Cntn2 (Contactin-2) in Rattus norvegicus

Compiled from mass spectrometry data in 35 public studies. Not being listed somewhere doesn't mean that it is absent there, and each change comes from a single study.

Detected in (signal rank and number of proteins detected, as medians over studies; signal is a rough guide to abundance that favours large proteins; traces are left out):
cerebrospinal fluid: #47 of 730 (2 studies, 46 to 48)
lateral septum: #740 of 3800 (1 study)
nucleus accumbens: #960 of 5900 (2 studies, 940 to 980)
hippocampus: #930 of 4400 (9 studies, middle half 760 to 1600)
spinal cord: #1100 of 5500 (4 studies, 1000 to 1700)
cerebellum molecular layer: #1200 of 5100 (1 study)
spinal dorsal horn: #730 of 1700 (1 study)
neocortex: #1100 of 3300 (1 study)
trigeminal ganglion: #1300 of 4800 (1 study)
frontal cortex: #1700 of 5800 (2 studies, 1000 to 2300)
brain: #1300 of 3300 (7 studies, 970 to 2000)
neurointermediate lobe of pituitary: #1900 of 7400 (2 studies, 1700 to 2100)
cerebellar white matter: #1600 of 4900 (1 study)
visual cortex: #990 of 1900 (1 study)
cerebral cortex: #1400 of 3900 (1 study)
medial amygdala: #1600 of 4500 (1 study)
medial prefrontal cortex: #2800 of 4500 (1 study)

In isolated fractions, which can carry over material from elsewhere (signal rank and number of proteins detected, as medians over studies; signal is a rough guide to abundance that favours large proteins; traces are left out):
cortical neurons, cell surface: #170 of 830 (1 study)
frontal cortex, synaptosomes: #760 of 6700 (1 study)

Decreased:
hippocampus of 8.5-month-old male rats; NHE6 knockout vs wild type: 1.3-fold (n=7)

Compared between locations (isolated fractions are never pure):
Rattus norvegicus; brain vs liver: quantified only in brain (n=3)